Poly [ADP-ribose] polymerase (PARP14) in Bos taurus

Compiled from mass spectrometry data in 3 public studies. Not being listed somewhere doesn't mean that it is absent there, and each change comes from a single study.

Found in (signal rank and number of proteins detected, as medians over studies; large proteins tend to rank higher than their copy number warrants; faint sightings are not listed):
• MDBK cells (Bos taurus with Caprine alphaherpesvirus 1) | no. 1000 of 3100 (1 study)
• MDBK cells | no. 1500 of 3100 (1 study)
• granulosa cells | no. 1900 of 4100 (1 study)
• myoblasts | no. 3200 of 4800 (1 study)